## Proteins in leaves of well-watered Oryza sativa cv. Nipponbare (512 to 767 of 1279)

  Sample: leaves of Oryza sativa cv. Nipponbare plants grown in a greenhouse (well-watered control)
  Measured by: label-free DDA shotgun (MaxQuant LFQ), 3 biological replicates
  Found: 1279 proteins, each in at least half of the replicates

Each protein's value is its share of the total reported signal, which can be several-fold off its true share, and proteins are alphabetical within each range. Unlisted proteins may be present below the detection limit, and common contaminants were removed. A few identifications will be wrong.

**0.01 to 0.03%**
  134P10.4 Putative S-adenosyl-L-methionine Mg-protoporphyrin IX methyltransferase
  A0A0E0D6U9 Beta-glucosidase
  A0A0E0E535 Alpha/beta hydrolase fold-3 domain-containing protein
  A0A0E0H6D8 Fibronectin type III-like domain-containing protein
  A0A0E0K341 3-isopropylmalate dehydratase
  A0A0E0KR45 3-oxoacyl-[acyl-carrier-protein] synthase
  A0A0E0L1Y7 Annexin
  A0A0E0L5U6 Peptidase A1 domain-containing protein
  A0A0E0LAK3 Glycosyltransferase
  A0A0E0LD98 heme oxygenase (biliverdin-producing)
  A0A0E0LR29 MORF/ORRM1/DAG-like MORF domain-containing protein
  A0A0E0MIX2 Translation elongation factor P/YeiP central domain-containing protein
  ACC2 Acetyl-CoA carboxylase 2
  ADF4 Actin-depolymerizing factor 4
  ADHIII Alcohol dehydrogenase class-3
  B0812A04.3 B0812A04.3 protein
  bip108 60S ribosomal protein L22-2, putative, expressed
  CAD8C Probable cinnamyl alcohol dehydrogenase 8C
  CEBIP Chitin elicitor-binding protein
  CHLD Magnesium-chelatase subunit ChlD, chloroplastic
  CHLH Magnesium-chelatase subunit ChlH, chloroplastic
  FBA3 Fructose-bisphosphate aldolase 3, cytoplasmic
  GATB Glutamyl-tRNA(Gln) amidotransferase subunit B, chloroplastic/mitochondrial
  GRXS10 Monothiol glutaredoxin-S10
  H0212B02.14 D-3-phosphoglycerate dehydrogenase
  I1NT64 Uncharacterized protein
  I1NY84 Fumarylacetoacetase
  I1NYG1 ADP,ATP carrier protein
  I1NYT5 NAD(P)-binding domain-containing protein
  I1P0E9 40S ribosomal protein S27
  I1PAL9 Probable glutamyl endopeptidase, chloroplastic
  I1PSR7 Fructose-6-phosphate-2-kinase/fructose-2, 6-bisphosphatase
  I1Q1D7 Ubiquitin receptor RAD23
  I1QKE4 60S ribosomal export protein NMD3
  I1QLK8 Sulfite oxidase
  ISPF 2-C-methyl-D-erythritol 2,4-cyclodiphosphate synthase, chloroplastic
  ISPH 4-hydroxy-3-methylbut-2-enyl diphosphate reductase, chloroplastic
  LOC_Os03g03020 Large ribosomal subunit protein uL11c
  LOC_Os03g12020 50S ribosomal protein L15, chloroplast, putative, expressed
  LOC_Os03g14280 Clp R domain-containing protein
  LOC_Os10g36000 Os10g0503800 protein
  LOC_Os12g01680 Protein DETOXIFICATION
  LTPL1 Non-specific lipid transfer protein-like 1
  ndhI NAD(P)H-quinone oxidoreductase subunit I, chloroplastic
  O24226 Chlorophyll a-b binding protein, chloroplastic
  Ogl11g0058H14_15 2-carboxy-D-arabinitol-1-phosphatase
  OJ1155_H10.28-1 Os09g0567366 protein
  OJ1191_A10.119 Peptidylprolyl isomerase
  OJ1528D07.3 Uncharacterized protein OJ1528D07.3
  Os01g0104400 Os01g0104400 protein
  Os01g0180800 70 kDa heat shock protein
  Os01g0270100 Cysteine proteinase inhibitor 12
  Os01g0357100 Ferredoxin--nitrite reductase, chloroplastic
  Os01g0531500 Os01g0531500 protein
  Os02g0110200 Os02g0110200 protein
  Os02g0125100 Os02g0125100 protein
  Os02g0591700 60S ribosomal protein L6
  Os02g0621700 Succinate--CoA ligase [ADP-forming] subunit beta, mitochondrial
  Os03g0131900 Probable signal recognition particle 43 kDa protein, chloroplastic
  Os03g0279950 Kinase binding protein
  Os03g0694000/Os03g0693900/Os03g0693800 Germin-like protein 3-6
  Os04g0448600 Gamma-glutamylcyclotransferase
  Os04g0473400 60S ribosomal protein L6
  Os05g0147500 Os05g0147500 protein
  Os05g0302700 ADP/ATP translocase
  Os05g0399100 Os05g0399100 protein
  Os05g0429500 Os05g0429500 protein
  Os05g0455700 Os05g0455700 protein
  Os05g0460000 Os05g0460000 protein
  Os05g0568900 Os05g0568900 protein
  Os06g0115500 60S ribosomal protein L13
  Os06g0152100 Profilin LP04
  Os06g0486800 Formate dehydrogenase 1, mitochondrial
  Os06g0683200 Os06g0683200 protein
  Os06g0701400 Large ribosomal subunit protein P3
  Os07g0468100 Os07g0468100 protein
  Os07g0489800 2Fe-2S iron-sulfur cluster protein-like
  Os08g0109300 Probable adenylate kinase 2, chloroplastic
  Os08g0117300 Small ribosomal subunit protein uS15y
  Os08g0536000 Pyruvate dehydrogenase E1 component subunit beta-1, mitochondrial
  Os08g0557400 Os08g0557400 protein
  Os08g0562600 Os08g0562600 protein
  Os08g0566600 Os08g0566600 protein
  Os09g0249900 Ferredoxin-thioredoxin reductase catalytic chain, chloroplastic
  Os09g0277800 Enoyl-[acyl-carrier-protein] reductase [NADH] 2, chloroplastic
  Os09g0529100 Probable 6-phosphogluconolactonase 4, chloroplastic
  Os09g0553900 Os09g0553900 protein
  Os10g0415600 Acylamino-acid-releasing enzyme 1
  Os11g0525600 Alpha-mannosidase
  Os12g0152700 Os12g0152700 protein
  Os12g0520200 Phenylalanine ammonia-lyase
  OSIGBa0096P03.7 2-oxoglutarate dehydrogenase, mitochondrial
  OsI_01744 Dihydrolipoyl dehydrogenase
  OsI_03189 60S ribosomal protein L18a
  OsI_04011 NAD(P)H dehydrogenase (quinone)
  OsI_12347 30S ribosomal protein S3, chloroplastic
  OsI_18157 Uncharacterized protein
  OsI_24995 Alpha/beta hydrolase fold-3 domain-containing protein
  OsI_25185 Peptidylprolyl isomerase
  OsI_25188 methylmalonate-semialdehyde dehydrogenase (CoA acylating)
  OsI_29635 Uncharacterized protein
  OSJNBa0017M13.16 Putative CBS domain containing protein
  OSJNBa0026E05.4 Putative 50S ribosomal protein L3
  OSJNBa0027P08.10 OSJNBa0027P08.10 protein
  OSJNBa0052F07.24 Histone-like protein
  OSJNBa0057L21.3 Chloroplast chaperonin 10, putative, expressed
  OSJNBa0067E01.3 Putative thiamin biosynthesis protein
  OSJNBa0071I20.6 40S ribosomal protein S20, putative, expressed
  OSJNBb0081B07.22 Expressed protein
  OSJNBb0081K01.9 60S ribosomal protein L13a-2, putative, expressed
  OsJ_09326 Aconitate hydratase
  OsJ_14490 60S ribosomal protein L35
  OsJ_22295 HIT domain-containing protein
  OsJ_25646 Peptidyl-prolyl cis-trans isomerase
  OsJ_28011 Uncharacterized protein
  OsJ_35359 4-coumarate--CoA ligase
  P0575F10.3 Os02g0122500 protein
  P0582D05.112 Uncharacterized protein
  PBC1 Proteasome subunit beta type-3
  PHOT2 Phototropin-2
  prx27 Peroxidase
  PRXIIE-1 Peroxiredoxin-2E-1, chloroplastic
  Q10KY5 Protein groES
  Q10QH0 Chloroplast 30S ribosomal protein S10
  Q6Z6A0 Large ribosomal subunit protein uL29c
  Q851F6 Expressed protein
  Q8H8D6 glutathione transferase
  Q8L6I1 Plasma membrane ATPase
  RAP Aspartic proteinase
  RIBA3 Probable monofunctional riboflavin biosynthesis protein RIBA 3, chloroplastic
  rpl33 Large ribosomal subunit protein bL33c
  rps16 Small ribosomal subunit protein bS16c
  rps19-A Small ribosomal subunit protein uS19c
  RPS21 Small ribosomal subunit protein eS21
  rps3 30S ribosomal protein S3, chloroplastic
  rps7-A Small ribosomal subunit protein uS7cz/uS7cy
  SUS2 Sucrose synthase 2
  TUBB5 Tubulin beta-5 chain
  UAM1 UDP-arabinopyranose mutase 1

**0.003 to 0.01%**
  A0A0E0C4N9 NADP-dependent oxidoreductase domain-containing protein
  A0A0E0D6K1 CBS domain-containing protein
  A0A0E0DZ03 Ribulose bisphosphate carboxylase large subunit C-terminal domain-containing protein
  A0A0E0EN69 ATP-dependent Clp protease proteolytic subunit
  A0A0E0GN54 Alpha/beta hydrolase fold-3 domain-containing protein
  A0A0E0GNX0 40S ribosomal protein SA
  A0A0E0GR02 Small ribosomal subunit protein uS8c
  A0A0E0LQL1 fructokinase
  A0A0E0MIW4 Non-specific lipid-transfer protein
  A0A346RAM5 Cysteine synthase
  A2ZF17 Citrate synthase
  ACLB-1 ATP-citrate synthase beta chain protein 1
  Act Actin
  AGPL1 Glucose-1-phosphate adenylyltransferase large subunit 1, chloroplastic/amyloplastic
  B1029H08.30 Putative Thylakoid lumenal 21.5 kDa protein, chloroplast
  B1064G04.18-1 Os01g0559100 protein
  B8AEU4 NAD-dependent epimerase/dehydratase domain-containing protein
  B8AXK7 Uncharacterized protein
  BADH2 Betaine aldehyde dehydrogenase 2
  DPE2 4-alpha-glucanotransferase DPE2
  eIF5a Eukaryotic translation initiation factor 5A
  FBA1 Fructose-bisphosphate aldolase 1, cytoplasmic
  frk1 Fructokinase 1
  G6PGH2 6-phosphogluconate dehydrogenase, decarboxylating 2, chloroplastic
  G8JB90 Mitochondrial+prohibitin+complex+protein+2
  GME-1 GDP-mannose 3,5-epimerase 1
  GRC2 Glutathione reductase, cytosolic
  GSTF2 Probable glutathione S-transferase GSTF2
  HXK5 Hexokinase-5
  HXK6 Hexokinase-6
  I1NP97 Uncharacterized protein
  I1P235 Outer envelope pore protein 37, chloroplastic
  I1P439 Pyruvate dehydrogenase E1 component subunit alpha
  I1P7V2 Glutathione reductase
  I1PC65 Large ribosomal subunit protein uL15/eL18 domain-containing protein
  I1PKM4 Isocitrate lyase
  I1PR17 RCK N-terminal domain-containing protein
  I1PU87 Guanosine nucleotide diphosphate dissociation inhibitor
  I1PYQ4 Acyl-coenzyme A oxidase
  LOC127784521 NmrA-like domain-containing protein
  LOC_Os03g14450 Enolase 2, putative, expressed
  LOC_Os03g16860 70 kDa heat shock protein
  LOC_Os03g20300 Glucose-6-phosphate 1-dehydrogenase
  LOC_Os03g55280 Aspartate-semialdehyde dehydrogenase family protein, expressed
  LOC_Os10g41470 60S ribosomal protein L27
  LOC_Os11g24510 Carboxypeptidase
  LOC_Os11g39670 serine--tRNA ligase
  LOC_Os12g12580 NADP-dependent oxidoreductase P2, putative, expressed
  LOC_Os12g44370 Expressed protein
  ndhF NAD(P)H-quinone oxidoreductase subunit 5, chloroplastic
  OJ1457_D07.102 ATP synthase subunit delta', mitochondrial
  OJ1754_E06.25 Heat shock cognate 70 kDa protein 2, putative, expressed
  Os Putative selenium binding protein
  Os01g0111100 Peptidyl-prolyl cis-trans isomerase
  Os01g0191100 Os01g0191100 protein
  Os01g0338600 Uncharacterized protein
  Os01g0622300 Uroporphyrinogen decarboxylase 1, chloroplastic
  Os01g0710000 Os01g0710000 protein
  Os01g0763300 Os01g0763300 protein
  Os01g0791600 Os01g0791600 protein
  Os01g0882500 Os01g0882500 protein
  Os01g0929100 Os01g0929100 protein
  Os02g0117100 Os02g0117100 protein
  Os02g0218200 Aminopeptidase M1-A
  Os02g0220500 Elongation factor 1-gamma 2
  Os02g0562700 Gamma hydroxybutyrate dehydrogenase-like protein
  Os02g0612900 Os02g0612900 protein
  Os02g0639900 Thioredoxin M1, chloroplastic
  Os02g0833400 Os02g0833400 protein
  Os03g0655700 3-isopropylmalate dehydrogenase
  Os03g0790900/Os03g0790700 Probable aldehyde oxidase 2
  Os04g0402100 Calnexin
  Os04g0403500 OSJNBb0118P14.7 protein
  Os04g0644400 Os04g0644400 protein
  Os04g0644600 OSJNBa0033G05.17 protein
  Os05g0108800 Cytochrome b5
  Os05g0208000 Os05g0208000 protein
  Os06g0245800 Alanine--tRNA ligase, chloroplastic/mitochondrial
  Os06g0484500 Os06g0484500 protein
  Os06g0538900 Uncharacterized protein
  Os08g0288200 Probable adenylate kinase 5, chloroplastic
  OsI_00727 Uncharacterized protein
  OsI_01081 aminodeoxychorismate lyase
  OsI_01501 Peroxidase
  OsI_01672 Peroxidase
  OsI_04619 Amidophosphoribosyltransferase
  OsI_09417 60S ribosomal protein L23
  OsI_11358 HIT domain-containing protein
  OsI_14495 Uncharacterized protein
  OsI_17264 V-type proton ATPase subunit G
  OsI_21150 Carboxypeptidase
  OsI_27370 Hydroxyproline-rich glycoprotein family protein
  OsI_32141 Uncharacterized protein
  OsI_35131 KOW domain-containing protein
  OsI_39285 carotenoid 9,10-dioxygenase
  OSJNBb0118P14.12 Acetyl-coenzyme A synthetase
  OsJ_34598 Dirigent protein
  P0046H10.37-1 Os06g0254300 protein
  P0439E07.32-1 tryptophan--tRNA ligase
  P0618H09.1 Os07g0674200 protein
  P0690B02.26-1 Os01g0721900 protein
  PAA1 Proteasome subunit alpha type-6
  PAL Phenylalanine ammonia-lyase
  PBD1 Proteasome subunit beta type-2
  PBF1 Proteasome subunit beta type-1
  PDIL1-1 Protein disulfide isomerase-like 1-1
  PIP1-2 Probable aquaporin PIP1-2
  PNP1 Probable polyribonucleotide nucleotidyltransferase 1, chloroplastic
  Q10LR5 fumarate hydratase
  Q2QXY9 2-isopropylmalate synthase
  Q6Z2U3 Os02g0744000 protein
  Q94J17 Large ribosomal subunit protein uL13c
  RPA Phosphatase 2A regulatory A subunit
  rps2 Small ribosomal subunit protein uS2c
  SODCC2 Superoxide dismutase [Cu-Zn] 2
  TOC75 Protein TOC75, chloroplastic
  tufM Elongation factor Tu